Equus caballus Ornithine aminotransferase (OAT)

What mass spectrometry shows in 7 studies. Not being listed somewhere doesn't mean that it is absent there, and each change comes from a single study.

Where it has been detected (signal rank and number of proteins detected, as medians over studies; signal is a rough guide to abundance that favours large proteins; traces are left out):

myofibroblasts  rank 380 of 3200 (1 study)
articular cartilage  rank 390 of 3000 (1 study)
superficial digital flexor tendon  rank 580 of 4600 (1 study)
deep digital flexor tendon  rank 590 of 3900 (1 study)
common digital extensor tendon  rank 620 of 3800 (1 study)
yolk sac fluid  rank 260 of 660 (1 study)
right atrium  rank 1100 of 3900 (2 studies, 710 to 1500)
left atrium  rank 1400 of 3100 (3 studies, 700 to 1400)
right ventricle  rank 1800 of 4600 (1 study)
left ventricle  rank 1600 of 3600 (2 studies, 1100 to 2200)